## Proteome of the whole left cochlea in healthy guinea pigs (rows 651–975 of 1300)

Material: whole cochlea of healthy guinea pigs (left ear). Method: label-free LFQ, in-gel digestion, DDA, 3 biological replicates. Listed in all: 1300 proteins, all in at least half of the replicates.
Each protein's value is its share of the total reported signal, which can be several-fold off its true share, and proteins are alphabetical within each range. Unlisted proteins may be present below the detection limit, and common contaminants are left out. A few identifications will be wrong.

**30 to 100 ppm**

| gene | protein name |
| --- | --- |
| A0A286X9D4 | Collagen type XV alpha 1 chain |
| A0A286X9S2 | Ig-like domain-containing protein |
| A0A286XB03 | Nipsnap homolog 3A |
| A0A286XGX3 | PDZ domain-containing protein |
| A0A286XZX1 | RRM domain-containing protein |
| A0A286Y219 | Ig-like domain-containing protein |
| A0A286Y690 | RPS10-NUDT3 readthrough |
| AARS1 | Alanine--tRNA ligase (EC 6.1.1.7) |
| ABHD11 | Protein ABHD11 (Alpha/beta hydrolase domain-containing protein 11) |
| ACOT7 | Acyl-CoA thioesterase 7 |
| ACOX2 | Acyl-coenzyme A oxidase |
| ACTBL2 | Actin beta like 2 |
| AIFM1 | Apoptosis inducing factor mitochondria associated 1 |
| AIMP2 | Aminoacyl tRNA synthase complex-interacting multifunctional protein 2 (Multisynthase complex auxiliary component p38) (Protein JTV-1) |
| AKR1D1 | Aldo-keto reductase family 1 member D1 |
| ALDH16A1 | Aldehyde dehydrogenase family 16 member A1 |
| ANK1 | Ankyrin 1 |
| ANXA4 | Annexin |
| AP1B1 | AP complex subunit beta |
| APOB | Apolipoprotein B |
| ARHGAP1 | Rho GTPase activating protein 1 |
| ARHGDIB | Rho GDP dissociation inhibitor beta |
| ATP1B2 | Sodium/potassium-transporting ATPase subunit beta-2 (Sodium/potassium-dependent ATPase subunit beta-2) |
| ATP6V1B2 | Vacuolar proton pump subunit B (V-ATPase subunit B) (Vacuolar proton pump subunit B) |
| BIN1 | Bridging integrator 1 |
| BLVRA | Biliverdin reductase A (BVR A) (EC 1.3.1.24) |
| BPHL | Biphenyl hydrolase like |
| BPNT1 | 3'(2'),5'-bisphosphate nucleotidase 1 (EC 3.1.3.7) (Bisphosphate 3'-nucleotidase 1) |
| Cacybp | Calcyclin-binding protein |
| CADM4 | Cell adhesion molecule 4 |
| CALB1 | Calbindin |
| CALU | Calumenin |
| CAPG | Capping actin protein, gelsolin like |
| CAPZA1 | F-actin-capping protein subunit alpha |
| CAPZB | F-actin-capping protein subunit beta |
| CD44 | CD44 antigen |
| CD81 | Tetraspanin |
| CDH1 | Cadherin-1 (Epithelial cadherin) |
| CDS2 | Phosphatidate cytidylyltransferase (EC 2.7.7.41) |
| CHAD | Chondroadherin |
| CMPK1 | UMP-CMP kinase |
| CORO1B | Coronin |
| CSAD | Cysteine sulfinic acid decarboxylase |
| CTNNA1 | Catenin alpha 1 |
| DAG1 | Dystroglycan 1 (Dystroglycan) (Dystrophin-associated glycoprotein 1) |
| DCTN2 | Dynactin subunit 2 |
| DNPEP | Aspartyl aminopeptidase (EC 3.4.11.21) |
| DPP4 | Dipeptidyl peptidase 4 (EC 3.4.14.5) (Dipeptidyl peptidase IV) (T-cell activation antigen CD26) |
| DSTN | Destrin (Actin-depolymerizing factor) |
| DYNLL2 | Dynein light chain |
| ECI1 | Enoyl-CoA delta isomerase 1 |
| EHD3 | EH domain containing 3 |
| ERLIN2 | Erlin (SPFH domain-containing protein) (Endoplasmic reticulum lipid raft-associated protein) (Stomatin-prohibitin-flotillin-HflC/K domain-containing protein) |
| FDPS | Farnesyl pyrophosphate synthase |
| FGG | Fibrinogen gamma chain |
| FHL1 | Four and a half LIM domains 1 |
| FKBP10 | peptidylprolyl isomerase (EC 5.2.1.8) |
| FKBP4 | peptidylprolyl isomerase (EC 5.2.1.8) |
| GARS1 | Glycine--tRNA ligase (EC 6.1.1.14) (Diadenosine tetraphosphate synthetase) |
| GLG1 | Golgi apparatus protein 1 |
| GLS | glutaminase (EC 3.5.1.2) |
| GNAI3 | Guanine nucleotide-binding protein G(i) subunit alpha-3 |
| GSTZ1 | Glutathione S-transferase zeta 1 |
| H0UYB2 | MHC class I antigen |
| H0VH41 | Niban apoptosis regulator 1 |
| H0W7L9 | Sulfotransferase (EC 2.8.2.-) |
| HDLBP | Vigilin |
| HNMT | Histamine N-methyltransferase |
| HNRNPH3 | Heterogeneous nuclear ribonucleoprotein H3 |
| HSD17B12 | Very-long-chain 3-oxoacyl-CoA reductase |
| HSD17B4 | Hydroxysteroid 17-beta dehydrogenase 4 |
| HSP90AB1 | Heat shock protein HSP 90-beta |
| HSPA1L | Heat shock 70 kDa protein 1-like |
| HSPA4L | Heat shock protein family A (Hsp70) member 4 like |
| HYI | Putative hydroxypyruvate isomerase (EC 5.3.1.22) |
| IAH1 | Isoamyl acetate-hydrolyzing esterase 1 homolog |
| IDH3B | Isocitrate dehydrogenase |
| IDH3G | Isocitrate dehydrogenase |
| ILF2 | Interleukin enhancer binding factor 2 |
| ILK | Scaffold protein ILK |
| ITGA6 | Integrin subunit alpha 6 |
| ITGAV | Integrin subunit alpha V |
| ITIH3 | Inter-alpha-trypsin inhibitor heavy chain H3 |
| KERA | Keratocan |
| KTN1 | Kinectin 1 |
| LAMB2 | Laminin subunit beta 2 |
| LIN7C | Protein lin-7 homolog |
| LMAN2 | Lectin, mannose binding 2 |
| LOC100721835 | Carboxylic ester hydrolase (EC 3.1.1.-) |
| LOC100723758 | Uncharacterized protein |
| LOC100732853 | aldehyde dehydrogenase (NAD(+)) |
| LYPLA1 | Acyl-protein thioesterase 1 (EC 3.1.2.22) (Lysophospholipase 1) (Lysophospholipase I) (Palmitoyl-protein hydrolase) |
| MACROH2A1 | Core histone macro-H2A |
| MAP2K1 | Dual specificity mitogen-activated protein kinase kinase 1 (EC 2.7.12.2) (ERK activator kinase 1) (MAPK/ERK kinase 1) |
| Map4 | Microtubule-associated protein |
| MARS1 | Methionine--tRNA ligase, cytoplasmic (EC 6.1.1.10) (Methionyl-tRNA synthetase) |
| MAT2B | Methionine adenosyltransferase 2 subunit beta (Methionine adenosyltransferase II beta) |
| ME2 | Malic enzyme |
| MEPE | Matrix extracellular phosphoglycoprotein |
| METTL7A | Methyltransferase like 7A |
| MRC2 | Mannose receptor C type 2 |
| MTPN | Myotrophin |
| MYO1C | Myosin IC |
| MYO1D | Unconventional myosin-Id |
| MYOM2 | Myomesin 2 |
| NAGK | N-acetyl-D-glucosamine kinase (EC 2.7.1.59) (GlcNAc kinase) |
| NANS | N-acetylneuraminate synthase |
| NAXD | ATP-dependent (S)-NAD(P)H-hydrate dehydratase (EC 4.2.1.93) (ATP-dependent NAD(P)HX dehydratase) (Carbohydrate kinase domain-containing protein) |
| NDUFB4 | NADH dehydrogenase [ubiquinone] 1 beta subcomplex subunit 4 (Complex I-B15) (NADH-ubiquinone oxidoreductase B15 subunit) |
| NDUFB9 | NADH dehydrogenase [ubiquinone] 1 beta subcomplex subunit 9 (Complex I-B22) (NADH-ubiquinone oxidoreductase B22 subunit) |
| NDUFV1 | NADH dehydrogenase [ubiquinone] flavoprotein 1, mitochondrial (EC 7.1.1.2) |
| NIF3L1 | NIF3-like protein 1 |
| NUCB1 | Nucleobindin-1 |
| OAT | Ornithine aminotransferase (EC 2.6.1.13) |
| OLA1 | Obg-like ATPase 1 |
| P4HA1 | Prolyl 4-hydroxylase subunit alpha-1 (EC 1.14.11.2) (Procollagen-proline,2-oxoglutarate-4-dioxygenase subunit alpha-1) |
| PABPC1 | Polyadenylate-binding protein (PABP) |
| PEA15 | Astrocytic phosphoprotein PEA-15 (15 kDa phosphoprotein enriched in astrocytes) |
| PFKP | ATP-dependent 6-phosphofructokinase (ATP-PFK) (Phosphofructokinase) (EC 2.7.1.11) (Phosphohexokinase) |
| PHF8 | PHD finger protein 8 |
| PHGDH | D-3-phosphoglycerate dehydrogenase (EC 1.1.1.95) |
| PHOSPHO1 | Phosphoethanolamine/phosphocholine phosphatase 1 |
| PITPNA | Phosphatidylinositol transfer protein alpha isoform |
| PLIN3 | Perilipin |
| PLOD2 | procollagen-lysine 5-dioxygenase (EC 1.14.11.4) |
| PLPBP | Pyridoxal phosphate homeostasis protein (PLP homeostasis protein) (Proline synthase co-transcribed bacterial homolog protein) |
| PON2 | Paraoxonase (EC 3.1.1.2) |
| PPA1 | Inorganic pyrophosphatase (EC 3.6.1.1) (Pyrophosphate phospho-hydrolase) |
| PPIB | Peptidyl-prolyl cis-trans isomerase (PPIase) (EC 5.2.1.8) |
| PPP1CC | Serine/threonine-protein phosphatase (EC 3.1.3.16) |
| PPT1 | Palmitoyl-protein thioesterase 1 (EC 3.1.2.22) (Palmitoyl-protein hydrolase 1) |
| PRKACB | cAMP-dependent protein kinase catalytic subunit beta (EC 2.7.11.11) |
| PRPS2 | Ribose-phosphate pyrophosphokinase 2 (EC 2.7.6.1) (Phosphoribosyl pyrophosphate synthase II) |
| PRPSAP1 | Phosphoribosyl pyrophosphate synthetase associated protein 1 |
| PRXL2A | Peroxiredoxin-like 2A (Peroxiredoxin-like 2 activated in M-CSF stimulated monocytes) (Redox-regulatory protein FAM213A) |
| PSMA8 | Proteasome subunit alpha type |
| PSMB1 | Proteasome subunit beta |
| PSMB6 | Proteasome subunit beta |
| PSMC4 | 26S proteasome regulatory subunit 6B (26S proteasome AAA-ATPase subunit RPT3) (Proteasome 26S subunit ATPase 4) |
| PTGR2 | Prostaglandin reductase 2 (EC 1.3.1.48) (15-oxoprostaglandin 13-reductase) |
| PYGM | Alpha-1,4 glucan phosphorylase (EC 2.4.1.1) |
| QARS1 | glutamine--tRNA ligase (EC 6.1.1.18) (Glutaminyl-tRNA synthetase) |
| RAB35 | RAB35, member RAS oncogene family |
| RAB5A | RAB5A, member RAS oncogene family |
| RAB5C | RAB5C, member RAS oncogene family |
| RALA | RAS like proto-oncogene A |
| RANBP1 | RAN binding protein 1 |
| RNPEP | Arginyl aminopeptidase |
| Rpl12 | Large ribosomal subunit protein uL11 (60S ribosomal protein L12) |
| Rpl5 | Large ribosomal subunit protein uL18 (60S ribosomal protein L5) |
| Rpl8 | Large ribosomal subunit protein uL2 (60S ribosomal protein L8) |
| RPS20 | Small ribosomal subunit protein uS10 (40S ribosomal protein S20) |
| RPS6KA1 | Ribosomal protein S6 kinase (EC 2.7.11.1) |
| Rps8 | 40S ribosomal protein S8 |
| RPS9 | Small ribosomal subunit protein uS4 (40S ribosomal protein S9) |
| RTCB | RNA-splicing ligase RtcB homolog (EC 6.5.1.8) (3'-phosphate/5'-hydroxy nucleic acid ligase) |
| RTRAF | RNA transcription, translation and transport factor protein |
| SCLY | Selenocysteine lyase (EC 4.4.1.16) |
| SCPEP1 | Carboxypeptidase (EC 3.4.16.-) |
| SCRN1 | Secernin 1 |
| SEC14L2 | SEC14 like lipid binding 2 |
| Sec24c | SEC24 homolog C, COPII coat complex component |
| SEC31A | Protein transport protein Sec31A (SEC31-like protein 1) (SEC31-related protein A) |
| SH3BGRL2 | SH3 domain-binding glutamic acid-rich-like protein |
| SIRT2 | NAD-dependent protein deacetylase (EC 2.3.1.286) |
| SLC25A1 | Citrate transport protein |
| SLC25A10 | Solute carrier family 25 member 10 |
| SND1 | Staphylococcal nuclease domain-containing protein (EC 3.1.31.1) |
| SNRPB | Small nuclear ribonucleoprotein-associated protein |
| SORBS2 | Sorbin and SH3 domain containing 2 |
| SRI | Sorcin |
| STAT3 | Signal transducer and activator of transcription |
| STMN1 | Stathmin |
| SUCLA2 | Succinate--CoA ligase |
| SUCLG2 | Succinate--CoA ligase |
| SYNCRIP | Synaptotagmin binding cytoplasmic RNA interacting protein |
| TBCD | Tubulin-specific chaperone D |
| TECTB | Tectorin beta |
| Thy-1 | Thy-1 membrane glycoprotein (Thy-1 antigen) |
| TNNT3 | Troponin T, fast skeletal muscle |
| TOMM70 | Translocase of outer mitochondrial membrane 70 |
| TSN | Translin (Component 3 of promoter of RISC) |
| TXNDC5 | protein disulfide-isomerase (EC 5.3.4.1) |
| TXNL1 | Thioredoxin like 1 |
| UPF1 | UPF1 RNA helicase and ATPase |
| UQCRB | Cytochrome b-c1 complex subunit 7 |
| UROD | Uroporphyrinogen decarboxylase (EC 4.1.1.37) |
| UTRN | Utrophin |
| VARS1 | Valine--tRNA ligase (EC 6.1.1.9) (Valyl-tRNA synthetase) |
| VNN1 | Pantetheinase (EC 3.5.1.92) (Pantetheine hydrolase) (Vascular non-inflammatory molecule 1) |
| WARS1 | Tryptophan--tRNA ligase, cytoplasmic (EC 6.1.1.2) (Tryptophanyl-tRNA synthetase) |

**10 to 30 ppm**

| gene name | description |
| --- | --- |
| A0A286XB96 | calcium/calmodulin-dependent protein kinase (EC 2.7.11.17) |
| A0A286XHH4 | Reticulon |
| ACAA2 | Acetyl-CoA acyltransferase 2 |
| ACP5 | Tartrate-resistant acid phosphatase type 5 (EC 3.1.3.2) |
| ACSF3 | Acyl-CoA synthetase family member 3 |
| ACSL1 | Long-chain-fatty-acid--CoA ligase 1 |
| ACTR1B | Actin related protein 1B |
| ACY1 | N-acyl-aliphatic-L-amino acid amidohydrolase (EC 3.5.1.14) (N-acyl-L-amino-acid amidohydrolase) |
| ADD3 | Adducin 3 |
| ADSSL1 | Adenylosuccinate synthetase isozyme 1 |
| AGRN | Agrin |
| ALDH1L1 | 10-formyltetrahydrofolate dehydrogenase (EC 1.5.1.6) |
| ALDH4A1 | Multifunctional fusion protein |
| AP1G1 | AP-1 complex subunit gamma |
| ASL | Argininosuccinate lyase |
| Atp5mg | ATP synthase subunit |
| ATP6V0D1 | V-type proton ATPase subunit |
| AUH | AU RNA binding methylglutaconyl-CoA hydratase |
| BCAT2 | Branched-chain-amino-acid aminotransferase (EC 2.6.1.42) |
| CCAR2 | Cell cycle and apoptosis regulator 2 |
| CMBL | Carboxymethylenebutenolidase homolog |
| COL2A1 | Collagen alpha-1(II) chain (Alpha-1 type II collagen) |
| COX6C | Cytochrome c oxidase subunit 6C (Cytochrome c oxidase polypeptide VIc) |
| CRAT | Carnitine O-acetyltransferase |
| Cse1l | Exportin-2 (Chromosome segregation 1-like protein) (Importin-alpha re-exporter) |
| CTNND1 | Catenin delta 1 |
| CYFIP1 | Cytoplasmic FMR1-interacting protein |
| CYRIB | Family with sequence similarity 49 member B |
| DCPS | m7GpppX diphosphatase |
| DHX15 | RNA helicase (EC 3.6.4.13) |
| DMD | Dystrophin |
| DNM1L | Dynamin-1-like protein (EC 3.6.5.5) |
| DPYD | Dihydropyrimidine dehydrogenase |
| DYNC1I2 | Cytoplasmic dynein 1 intermediate chain 2 (Cytoplasmic dynein intermediate chain 2) (Dynein intermediate chain 2, cytosolic) |
| EHD4 | EH domain containing 4 |
| ERAP1 | Aminopeptidase (EC 3.4.11.-) |
| ESYT1 | Extended synaptotagmin 1 |
| FAM162A | Protein FAM162A |
| FBN1 | Fibrillin 1 |
| FBXO6 | F-box protein 6 |
| FGB | Fibrinogen beta chain |
| FIS1 | Mitochondrial fission 1 protein |
| FKBP3 | peptidylprolyl isomerase (EC 5.2.1.8) |
| FLOT1 | Flotillin |
| FLOT2 | Flotillin |
| FUBP1 | Far upstream element binding protein 1 |
| GALM | Aldose 1-epimerase (EC 5.1.3.3) |
| GFUS | GDP-L-fucose synthase (EC 1.1.1.271) (GDP-4-keto-6-deoxy-D-mannose-3,5-epimerase-4-reductase) |
| GNA13 | G protein subunit alpha 13 |
| GPLD1 | Phosphatidylinositol-glycan-specific phospholipase D (EC 3.1.4.50) (Glycosyl-phosphatidylinositol-specific phospholipase D) |
| GRB2 | Growth factor receptor bound protein 2 |
| GSR | glutathione-disulfide reductase (EC 1.8.1.7) |
| GTF2I | General transcription factor IIi |
| H0VAK6 | Enoyl-CoA hydratase 1 |
| H0VDW1 | IF rod domain-containing protein |
| HACD3 | Very-long-chain (3R)-3-hydroxyacyl-CoA dehydratase (EC 4.2.1.134) |
| HDHD2 | Haloacid dehalogenase-like hydrolase domain-containing protein 2 |
| HSPH1 | Heat shock protein 105 kDa (Heat shock 110 kDa protein) |
| IARS1 | isoleucine--tRNA ligase (EC 6.1.1.5) (Isoleucyl-tRNA synthetase) |
| KARS1 | Lysine--tRNA ligase (EC 6.1.1.6) (Lysyl-tRNA synthetase) |
| LAMA4 | Laminin subunit alpha 4 |
| LARS1 | leucine--tRNA ligase (EC 6.1.1.4) (Leucyl-tRNA synthetase) |
| LGALS3BP | Galectin 3 binding protein |
| Lims1 | LIM and senescent cell antigen-like-containing domain protein |
| MACROD1 | Mono-ADP ribosylhydrolase 1 |
| Mapre1 | Microtubule-associated protein RP/EB family member 1 (APC-binding protein EB1) (End-binding protein 1) |
| MCAM | Melanoma cell adhesion molecule |
| ME1 | Malic enzyme |
| ME3 | Malic enzyme |
| MME | Neprilysin (EC 3.4.24.11) (Atriopeptidase) (Enkephalinase) (Neutral endopeptidase 24.11) (Skin fibroblast elastase) |
| MYH11 | Myosin-11 (Myosin heavy chain 11) |
| MYL3 | Myosin light chain 3 (Myosin light chain 1, slow-twitch muscle B/ventricular isoform) |
| NAPG | Gamma-soluble NSF attachment protein (N-ethylmaleimide-sensitive factor attachment protein gamma) |
| NDUFS8 | NADH dehydrogenase [ubiquinone] iron-sulfur protein 8, mitochondrial (Complex I-23kD) (NADH-ubiquinone oxidoreductase 23 kDa subunit) |
| NIPSNAP2 | Nipsnap homolog 2 |
| NIT1 | Nitrilase 1 |
| NIT2 | Omega-amidase NIT2 (EC 3.5.1.3) (Nitrilase homolog 2) |
| NSDHL | NAD(P) dependent steroid dehydrogenase-like |
| PA2G4 | Proliferation-associated 2G4 |
| PAFAH1B1 | Platelet-activating factor acetylhydrolase IB subunit alpha |
| PALS2 | Membrane palmitoylated protein 6 |
| PCCA | Propionyl-CoA carboxylase alpha chain, mitochondrial (EC 6.4.1.3) (Propanoyl-CoA:carbon dioxide ligase subunit alpha) |
| PDGFRB | Platelet-derived growth factor receptor beta |
| PFN2 | Profilin |
| PGM5 | Phosphoglucomutase 5 |
| PICALM | Phosphatidylinositol binding clathrin assembly protein |
| PLCD1 | Phosphoinositide phospholipase C (EC 3.1.4.11) |
| PLXNB2 | Plexin B2 |
| PNPO | pyridoxal 5'-phosphate synthase (EC 1.4.3.5) |
| Por | NADPH--cytochrome P450 reductase |
| PPID | peptidylprolyl isomerase (EC 5.2.1.8) |
| PREP | Prolyl endopeptidase (EC 3.4.21.-) |
| PSMC1 | Proteasome 26S subunit, ATPase 1 |
| PSMD6 | 26S proteasome non-ATPase regulatory subunit 6 |
| PTGIS | Prostacyclin synthase (EC 4.2.1.152) (EC 5.3.99.4) (Hydroperoxy icosatetraenoate dehydratase) (Prostaglandin I2 synthase) |
| PYCR3 | Pyrroline-5-carboxylate reductase 3 (EC 1.5.1.2) (Pyrroline-5-carboxylate reductase-like protein) |
| PYGL | Alpha-1,4 glucan phosphorylase (EC 2.4.1.1) |
| RAB2A | Ras-related protein Rab-2A (EC 3.6.5.2) |
| RAB8B | Ras-related protein Rab-8B |
| RALB | Ras-related protein Ral-B (EC 3.6.5.2) |
| RARS1 | Arginine--tRNA ligase, cytoplasmic (EC 6.1.1.19) (Arginyl-tRNA synthetase) |
| RO60 | Ro60, Y RNA binding protein |
| RPL10A | Ribosomal protein |
| RPL13 | 60S ribosomal protein L13 |
| RPS13 | Small ribosomal subunit protein uS15 (40S ribosomal protein S13) |
| RPS14 | Ribosomal protein S14 |
| RPS18 | Small ribosomal subunit protein uS13 (40S ribosomal protein S18) |
| RUSF1 | Chromosome 16 open reading frame 58 |
| SAR1A | GTP-binding protein SAR1a |
| SCFD1 | Sec1 family domain containing 1 |
| SDR39U1 | Short chain dehydrogenase/reductase family 39U member 1 |
| SEPTIN9 | Septin 9 |
| SERPIND1 | Serpin family D member 1 |
| SLC2A1 | Solute carrier family 2, facilitated glucose transporter member 1 (Glucose transporter type 1, erythrocyte/brain) |
| SLC4A10 | Anion exchange protein |
| SLC7A5 | Solute carrier family 7 member 5 |
| SSB | Small RNA binding exonuclease protection factor La |
| SUN2 | Sad1 and UNC84 domain containing 2 |
| TARS1 | threonine--tRNA ligase (EC 6.1.1.3) (Threonyl-tRNA synthetase) |
| TMED9 | Transmembrane p24 trafficking protein 9 |
| TOLLIP | Toll interacting protein |
| TRPM4 | Transient receptor potential cation channel subfamily M member 4 |
| TST | Sulfurtransferase |
| TTLL12 | Tubulin tyrosine ligase like 12 |
| TUBA4A | Tubulin alpha chain |
| TWF1 | Twinfilin-1 |
| TWF2 | Twinfilin actin binding protein 2 |
| UBA2 | SUMO-activating enzyme subunit 2 (EC 2.3.2.-) |
| Ube2l3 | Ubiquitin conjugating enzyme E2 L3 |
| UCHL3 | Ubiquitin carboxyl-terminal hydrolase (EC 3.4.19.12) |
| USP4 | Glutathione peroxidase |
| USP7 | Ubiquitin carboxyl-terminal hydrolase 7 (EC 3.4.19.12) (Ubiquitin thioesterase 7) (Ubiquitin-specific-processing protease 7) |
| VPS26A | VPS26, retromer complex component A |
| XPO7 | Exportin 7 |